VIT_18s0001g09420, PRISE-like Rossmann-fold domain-containing protein in Vitis vinifera [F6GZN9]

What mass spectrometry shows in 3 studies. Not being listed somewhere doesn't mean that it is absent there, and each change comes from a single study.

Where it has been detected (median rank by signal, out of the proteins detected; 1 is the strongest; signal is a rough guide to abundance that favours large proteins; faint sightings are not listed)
  berry skin (Vitis vinifera with Vitis labrusca); rank 160 of 820 (1 study)
  berry skin; rank 240 of 1000 (1 study)
  berry skin (Vitis vinifera with Vitis berlandieri with Vitis riparia); rank 250 of 1000 (1 study)
  berry mesocarp; rank 360 of 1400 (1 study)
  young leaf (Vitis vinifera with Grapevine red blotch virus); rank 840 of 2400 (1 study)
  young leaf; rank 940 of 2400 (1 study)
  leaf (Vitis vinifera with Grapevine red blotch virus); rank 1200 of 3000 (1 study)
  leaf; rank 1400 of 2900 (1 study)
  leaf petiole (Vitis vinifera with Grapevine red blotch virus); rank 1700 of 4000 (1 study)
  leaf petiole; rank 2300 of 3900 (1 study)

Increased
  veraison vs pre-veraison — berry mesocarp of Niagara Rosada grapevine — 2.5x (n=3)
  post-veraison vs pre-veraison — berry mesocarp of Niagara Rosada grapevine — 2x (n=3)